== Mus musculus Arpc5 – Actin-related protein 2/3 complex subunit 5 (entries 1 to 239 of 479) ==

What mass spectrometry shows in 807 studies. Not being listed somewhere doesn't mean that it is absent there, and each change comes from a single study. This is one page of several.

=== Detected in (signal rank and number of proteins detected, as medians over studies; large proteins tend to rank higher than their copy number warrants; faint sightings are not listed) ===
* splenic red pulp macrophages; #83 of 6400 (1 study)
* marginal zone B cells; #98 of 4900 (1 study)
* splenic marginal zone B cells; #99 of 4900 (1 study)
* mast cells; #120 of 6600 (1 study)
* kidney glomerulus; #150 of 8800 (1 study)
* spinal cord macrophages; #160 of 8400 (1 study)
* cultured microglia; #150 of 7000 (1 study)
* γδT17 cells; #140 of 6100 (1 study)
* Hoxb8-derived macrophages; #130 of 5100 (2 studies, 110 to 150)
* bone marrow-derived macrophages; #140 of 3600 (13 studies, middle half 110 to 350)
* glomeruli; #220 of 9700 (1 study)
* macrophages; #170 of 5500 (2 studies, 110 to 230)
* gonadal white adipocytes; #210 of 7600 (1 study)
* BMA3.1A7 cells; #200 of 5500 (1 study)
* blood myeloid cells; #210 of 6000 (1 study)
* Hoxb8-derived neutrophils; #170 of 3900 (1 study)
* monocytic MDSCs; #120 of 1900 (1 study)
* forearm bone; #230 of 6400 (1 study)
* bone marrow-derived macrophages (Mus musculus with Mycobacterium avium); #140 of 2100 (1 study)
* natural killer cells; #200 of 4600 (2 studies, 190 to 210)
* spleen T cells; #180 of 3300 (1 study)
* J774A.1 cells; #240 of 5900 (1 study)
* alveolar macrophages; #200 of 4000 (1 study)
* pelvis; #260 of 6100 (1 study)
* bone marrow; #220 of 4400 (4 studies, 210 to 270)
* peritoneal macrophages; #280 of 6800 (1 study)
* cecal submucosal edema; #160 of 2100 (1 study)
* pancreatic cancer cells; #290 of 7100 (1 study)
* MutuDC cells; #280 of 6400 (1 study)
* leukemia stem cells; #270 of 6100 (2 studies, 160 to 380)
* spleen; #270 of 6100 (13 studies, middle half 210 to 450)
* preosteoclasts; #270 of 5600 (1 study)
* blood basophils; #220 of 3700 (1 study)
* hepatoma cells; #340 of 8600 (1 study)
* splenic CD4+ T cells; #160 of 1700 (1 study)
* CD8+ T cells; #330 of 6500 (15 studies, middle half 270 to 780)
* AML12 cells; #310 of 5600 (2 studies, 310 to 320)
* AML cells; #320 of 5600 (1 study)
* bone marrow-derived dendritic cells; #240 of 2900 (2 studies, 110 to 360)
* microglia; #340 of 5600 (10 studies, middle half 240 to 520)
* CD4+ T cells; #350 of 6100 (9 studies, middle half 350 to 490)
* saliva; #240 of 2700 (1 study)
* intestine; #370 of 6000 (4 studies, 180 to 740)
* thymus; #430 of 7800 (3 studies, 280 to 770)
* immortalized bone marrow-derived macrophages; #330 of 4400 (5 studies, 66 to 1300)
* osteoclasts; #300 of 3400 (1 study)
* subcutaneous white adipose tissue; #400 of 6100 (3 studies, 380 to 440)
* calvaria; #350 of 4600 (1 study)
* cytotoxic T cells; #430 of 6600 (5 studies, 390 to 720)
* bone marrow-derived dendritic cells (Mus musculus with Murine coronavirus); #270 of 2600 (1 study)
* MEF cells; #380 of 5100 (1 study)
* inhibitory forebrain neurons; #340 of 3800 (1 study)
* large intestine; #480 of 7300 (1 study)
* activated T cells; #270 of 2300 (1 study)
* liver sinusoidal endothelial cells; #460 of 6500 (1 study)
* Hoxb8 progenitor cells; #400 of 4800 (1 study)
* T cells; #410 of 5100 (4 studies, 310 to 660)
* peritoneal exudate cells; #400 of 4700 (1 study)
* Hepa 1-6 cells; #460 of 6100 (2 studies, 300 to 620)
* IMG microglial cells; #530 of 7700 (2 studies, 410 to 650)
* sciatic nerve; #490 of 6400 (5 studies, 450 to 700)
* bone marrow neutrophils; #370 of 3700 (4 studies, 130 to 600)
* stomach; #530 of 7700 (3 studies, 500 to 580)
* calvarial osteoblasts; #430 of 4800 (1 study)
* BV-2 cells; #480 of 6000 (5 studies, 340 to 840)
* small intestine; #480 of 6000 (2 studies, 400 to 570)
* tenocytes; #500 of 6200 (1 study)
* T-cell blasts; #410 of 4100 (1 study)
* RAW264.7 cells; #400 of 3800 (6 studies, 170 to 780)
* visceral adipose tissue; #510 of 6300 (2 studies, 480 to 540)
* hematopoietic progenitor cells; #530 of 6600 (1 study)
* naive CD8+ T cells; #460 of 4700 (2 studies, 150 to 780)
* subcutaneous adipose tissue; #540 of 6200 (2 studies, 370 to 710)
* activated B cells; #610 of 7800 (2 studies, 580 to 650)
* colon (Mus musculus with Citrobacter rodentium); #480 of 4700 (1 study)
* thoracic aorta; #630 of 7900 (1 study)
* jejunum; #480 of 4500 (4 studies, 420 to 1200)
* RAW264.7 cells (Mus musculus with Streptococcus suis); #400 of 2800 (1 study)
* bone marrow monocytes; #490 of 4100 (1 study)
* epididymal white adipose tissue; #540 of 4800 (5 studies, 440 to 1600)
* B cells; #600 of 6000 (3 studies, 330 to 1300)
* ileum; #600 of 6100 (1 study)
* spleen B cells; #600 of 5900 (2 studies, 510 to 680)
* liver-recruited macrophages; #530 of 4600 (1 study)
* small intestine epithelium; #510 of 4200 (2 studies, 390 to 620)
* femur; #480 of 3700 (2 studies, 240 to 710)
* gonadal adipose tissue; #630 of 6400 (1 study)
* lung neutrophils; #500 of 4000 (2 studies, 330 to 670)
* myeloid-derived suppressor cells; #150 of 340 (1 study)
* lymph node T cells; #670 of 7000 (1 study)
* N9 microglia; #660 of 6300 (1 study)
* mammary tumor cells; #440 of 2800 (2 studies, 330 to 550)
* intestinal dendritic cells; #200 of 580 (1 study)
* podocytes; #620 of 5500 (2 studies, 480 to 760)
* hippocampus; #540 of 4100 (48 studies, middle half 370 to 830)
* Ba/F3 cells; #600 of 4900 (3 studies, 600 to 790)
* paw skin; #720 of 6900 (2 studies, 470 to 970)
* small cell lung cancer cells; #660 of 5700 (1 study)
* intestinal epithelial cells; #740 of 7300 (1 study)
* lung; #620 of 5000 (21 studies, middle half 370 to 940)
* glomerulus; #570 of 4200 (5 studies, 47 to 1800)
* colon; #510 of 3300 (12 studies, middle half 380 to 640)
* iKras PDAC cells; #640 of 5100 (1 study)
* embryonic fibroblasts; #630 of 4800 (26 studies, middle half 540 to 900)
* peripheral nerve; #490 of 2900 (1 study)
* hippocampal neurons; #790 of 7300 (2 studies, 380 to 1200)
* tear fluid; #340 of 1300 (2 studies, 260 to 420)
* synovial fluid; #420 of 2000 (1 study)
* cardiac outflow tract; #750 of 6200 (1 study)
* adipose tissue; #760 of 6500 (1 study)
* pancreatic epithelial cells; #700 of 5400 (1 study)
* bronchoalveolar lavage fluid; #420 of 1900 (2 studies, 210 to 620)
* dorsal root ganglion macrophages; #410 of 1900 (1 study)
* primary hepatocytes; #680 of 4900 (2 studies, 390 to 980)
* hippocampal CA pyramidal cell layer; #600 of 3800 (1 study)
* forebrain; #670 of 4700 (2 studies)
* pericytes; #700 of 5000 (1 study)
* cultured hippocampal neurons; #660 of 4400 (1 study)
* cochlea; #370 of 1300 (1 study)
* cortical neurons; #710 of 4900 (9 studies, middle half 560 to 990)
* fetal liver HSPCs; #630 of 3800 (1 study)
* blastocyst; #690 of 4400 (3 studies, 190 to 980)
* muscle stem cells; #800 of 5900 (2 studies, 720 to 890)
* colon epithelial cells; #720 of 4700 (5 studies, 570 to 860)
* mesangial cells; #620 of 3500 (1 study)
* bEnd.3 cells; #780 of 5300 (2 studies, 700 to 860)
* kidney abscess (Mus musculus with Staphylococcus aureus); #490 of 2100 (1 study)
* cortex; #700 of 4200 (3 studies, 560 to 1600)
* pre-B cells; #590 of 3000 (2 studies, 440 to 750)
* blood progenitor cells; #990 of 8300 (1 study)
* cortical astrocytes; #680 of 3900 (2 studies, 570 to 780)
* Neuro-2a cells; #910 of 6900 (3 studies, 720 to 920)
* nucleus accumbens; #660 of 3600 (2 studies, 530 to 790)
* distal colon; #850 of 6000 (1 study)
* embryonic cerebral cortex; #870 of 6200 (2 studies, 820 to 920)
* dentate gyrus granule cell layer; #680 of 3700 (1 study)
* proximal colon; #860 of 5900 (1 study)
* activated splenocytes; #800 of 5000 (1 study)
* NCU10K cells; #670 of 3600 (1 study)
* Hoxb8-FL cells; #580 of 2600 (1 study)
* bone marrow stromal cells; #320 of 800 (1 study)
* C2C12 myotubes; #700 of 3700 (4 studies, 240 to 1600)
* peritoneal mast cells; #790 of 4700 (1 study)
* gastric epithelial cells; #770 of 4400 (1 study)
* superior mesenteric artery; #570 of 2400 (1 study)
* aorta; #620 of 2800 (6 studies, 300 to 1000)
* circle of Willis; #740 of 4000 (1 study)
* immortalized macrophages; #690 of 3400 (2 studies, 670 to 720)
* hematopoietic stem cells; #460 of 1500 (3 studies, 360 to 740)
* kidney tubules; #930 of 6100 (2 studies, 920 to 940)
* Paneth cells; #810 of 4600 (1 study)
* dentate gyrus; #740 of 3800 (2 studies, 540 to 940)
* skin; #620 of 2600 (4 studies, 460 to 720)
* Paneth cells (Mus musculus with Salmonella enterica); #810 of 4600 (1 study)
* neuroblastoma tumor; #1100 of 8200 (2 studies, 390 to 1800)
* skeletal muscle endothelial cells; #340 of 810 (1 study)
* preMegE bone marrow progenitors; #790 of 4200 (1 study)
* lung endothelial cells; #370 of 900 (1 study)
* pluripotent stem cells; #1000 of 7000 (1 study)
* cerebellum; #920 of 5500 (9 studies, middle half 600 to 1200)
* colonic mucus; #490 of 1500 (1 study)
* frontal cortex; #820 of 4200 (3 studies, 380 to 1200)
* TtT/GF cells; #560 of 2000 (1 study)
* hypothalamus; #1000 of 6000 (7 studies, 720 to 1300)
* CLU177 cells; #830 of 4100 (1 study)
* Pfa1 cells; #830 of 4100 (1 study)
* lung adenocarcinoma cells; #970 of 5500 (1 study)
* pancreas; #1100 of 7000 (3 studies, 1100 to 1500)
* mini-oocytes; #1000 of 6000 (1 study)
* striatum; #930 of 4900 (10 studies, middle half 780 to 1200)
* renal proximal tubule cells; #600 of 2000 (1 study)
* B16-F10 cells; #1200 of 7400 (1 study)
* 3T3-L1 adipocytes; #730 of 3000 (1 study)
* glomerular endothelial cells; #850 of 4000 (1 study)
* pancreatic cancer organoids; #960 of 5100 (1 study)
* skin fibroblasts; #1000 of 5400 (1 study)
* cecal contents (microbial community with Mus musculus); #580 of 1800 (1 study)
* naive CD4+ T cells; #760 of 3100 (3 studies, 360 to 1800)
* induced regulatory T cells; #850 of 3800 (1 study)
* NIH-3T3 cells; #950 of 4600 (8 studies, middle half 780 to 1100)
* RIL-175 cells; #610 of 1900 (1 study)
* preCFU-E bone marrow progenitors; #940 of 4400 (1 study)
* intestinal organoids; #970 of 4600 (3 studies, 640 to 990)
* Th17 cells; #970 of 4600 (2 studies, 400 to 1500)
* Renca cells; #440 of 920 (1 study)
* lens fiber cells; #690 of 2300 (1 study)
* liver; #1000 of 4800 (88 studies, middle half 740 to 1400)
* back skin dermis; #630 of 1900 (1 study)
* ascites; #560 of 1500 (2 studies, 520 to 600)
* aortic arch; #640 of 1900 (2 studies, 590 to 700)
* lung fibroblasts; #1200 of 7100 (1 study)
* forebrain excitatory neurons; #1000 of 4700 (1 study)
* bone marrow inflammatory monocytes; #1200 of 6700 (1 study)
* hepatocytes; #1100 of 5300 (4 studies, 410 to 1700)
* sublingual gland; #920 of 3900 (1 study)
* cortical cultures; #970 of 4200 (1 study)
* prefrontal cortex; #1100 of 5600 (4 studies, 1000 to 3500)
* brain; #1000 of 4700 (42 studies, middle half 730 to 1500)
* prostate; #830 of 3100 (2 studies, 790 to 870)
* back skin; #900 of 3600 (1 study)
* cancer-associated fibroblasts; #1100 of 5500 (1 study)
* brown adipose tissue; #1000 of 4600 (9 studies, middle half 750 to 1500)
* hippocampal slice culture; #640 of 1800 (1 study)
* ear dermis; #670 of 2000 (1 study)
* muscle-tendon junction; #890 of 3400 (1 study)
* lens; #850 of 3100 (2 studies, 650 to 1000)
* lineage-negative bone marrow cells; #970 of 4000 (1 study)
* primary myoblasts; #1100 of 5000 (2 studies, 500 to 1700)
* cortical cultures (Mus musculus with Human alphaherpesvirus 1); #990 of 4100 (1 study)
* mIMCD-3 cells; #1100 of 5100 (2 studies, 300 to 1900)
* LM3 cells; #1200 of 5800 (1 study)
* tendon; #850 of 3000 (2 studies, 610 to 1100)
* corpus callosum; #1100 of 5100 (2 studies, 880 to 1400)
* kidney; #1100 of 5100 (27 studies, middle half 900 to 1300)
* LSK hematopoietic stem and progenitor cells; #620 of 1500 (1 study)
* right atrium; #1200 of 5500 (2 studies, 890 to 1500)
* cortico-hippocampal neurons; #980 of 3800 (1 study)
* heart endothelial cells; #460 of 820 (1 study)
* pancreatic islets; #1200 of 5700 (6 studies, 360 to 1900)
* CGR8 cells; #1200 of 6000 (1 study)
* mixed forebrain culture; #920 of 3300 (1 study)
* ovary; #1300 of 6900 (2 studies, 1200 to 1500)
* pancreatic ductal adenocarcinoma xenograft (Homo sapiens with Mus musculus); #870 of 2800 (1 study)
* GT1-7 cells; #1000 of 3700 (1 study)
* cerebral cortex; #1100 of 4500 (15 studies, middle half 800 to 1600)
* Pfa1 embryonic fibroblasts; #720 of 1900 (1 study)
* MH22a cells; #1300 of 6300 (1 study)
* dorsal root ganglion; #1500 of 7900 (3 studies, 910 to 2700)
* olfactory bulb; #1000 of 3600 (3 studies, 480 to 1700)
* spinal cord stem cell cultures; #1200 of 4900 (1 study)
* lung tumor; #1200 of 5000 (2 studies, 340 to 2000)
* brain endothelial cells; #1000 of 3700 (6 studies, 400 to 1500)
* blood plasma; #600 of 1200 (4 studies, 310 to 910)
* reprogrammed hepatocytes; #1100 of 3800 (1 study)
* bone marrow pro/pre-B cells; #1100 of 4200 (1 study)
* forepaw; #1000 of 3500 (1 study)
* granulosa cells; #1000 of 3200 (1 study)
* brainstem; #1300 of 5000 (2 studies, 730 to 1800)
* motor cortex; #820 of 2100 (1 study)